Arabidopsis thaliana Probable LRR receptor-like serine/threonine-protein kinase At1g06840 (At1g06840)

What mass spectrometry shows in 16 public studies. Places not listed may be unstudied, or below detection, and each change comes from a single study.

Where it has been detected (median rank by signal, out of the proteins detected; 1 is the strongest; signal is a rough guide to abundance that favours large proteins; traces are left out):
shoot: #1900 of 6000 (3 studies, 1100 to 2800)
root: #1900 of 5700 (6 studies, 960 to 3200)
leaf: #2000 of 4300 (1 study)
leaf epidermis (Arabidopsis thaliana with Fusarium graminearum): #1900 of 3600 (1 study)
leaf epidermis: #2200 of 3700 (1 study)
whole plant: #4500 of 8300 (2 studies, 2900 to 6100)
seedling: #4400 of 6800 (1 study)

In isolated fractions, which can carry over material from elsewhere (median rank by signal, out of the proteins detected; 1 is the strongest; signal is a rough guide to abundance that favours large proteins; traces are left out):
root, plasma membrane: #740 of 4800 (1 study)
cultured cells, clathrin-coated vesicles: #990 of 3400 (1 study)

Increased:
seeds of Arabidopsis thaliana accession Cvi-0 vs seeds of Arabidopsis thaliana accession Col-0 | Cvi-0 vs Col-0, imbibed seeds, monosomal fraction | 4.2× (n=3)
Arabidopsis thaliana Col-0 plants | nitrogen starvation vs control with nitrogen | 1.8× (n=4)
Arabidopsis thaliana plants | nitrogen starvation vs control with nitrogen, in atg5 knockout | quantified only in atg5 N starvation (n=4)
Arabidopsis thaliana plants | nitrogen starvation vs control with nitrogen, in atg7 knockout | 6.5× (n=4)

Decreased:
roots of 11-day-old Arabidopsis thaliana seedlings | 10 mM KNO3 vs 1 mM KNO3, in Col-0 wild type | 1.8× (n=4)
roots of 11-day-old Arabidopsis thaliana seedlings | 10 mM KNO3 vs 1 mM KNO3, in anac mutant | 2.4× (n=3)

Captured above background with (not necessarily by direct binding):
streptavidin pull-downs from 5-day-old Arabidopsis thaliana whole seedlings | TurboID-YFP-LTI6b pull-down vs no-bait background control, in Col-0 | quantified only in Col-0 LTI6b bait (n=3)
streptavidin pull-downs from biotin-treated Col-0 seedlings expressing TurboID-YFP-LTI6b vs streptavidin pull-downs from biotin-treated Col-0 seedlings without TurboID construct | TurboID-YFP-LTI6b pull-down vs untagged Col-0 background | quantified only in LTI6b in Col-0 (n=3)
streptavidin pull-downs from biotin-treated rhm1-1 mutant seedlings expressing TurboID-YFP-LTI6b vs streptavidin pull-downs from biotin-treated rhm1-1 mutant seedlings without TurboID construct | TurboID-YFP-LTI6b pull-down vs untagged rhm1-1 background | quantified only in LTI6b in rhm1-1 (n=3)
miniTurbo proximity-labelling pull-downs from Arabidopsis thaliana seedlings | NRL5-miniTurbo pull-down vs promoter-only YFP-miniTurbo, both under low water potential | quantified only in NRL5 low water potential (n=4)